## Bos taurus PRRC1, Proline rich coiled-coil 1

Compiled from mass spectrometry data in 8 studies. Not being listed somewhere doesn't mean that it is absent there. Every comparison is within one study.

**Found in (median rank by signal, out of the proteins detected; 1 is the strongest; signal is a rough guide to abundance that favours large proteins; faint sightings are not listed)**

- submandibular gland; no. 410 of 3100 (1 study)
- anterior pituitary; no. 930 of 3800 (1 study)
- myoblasts; no. 1300 of 4800 (1 study)
- granulosa cells; no. 1200 of 4100 (1 study)
- MDBK cells; no. 1100 of 3100 (1 study)
- MDBK cells (Bos taurus with Caprine alphaherpesvirus 1); no. 1100 of 3100 (1 study)
- kidney; no. 1800 of 5200 (1 study)
- testis; no. 2400 of 4400 (1 study)
- arcuate nucleus; no. 2700 of 4300 (1 study)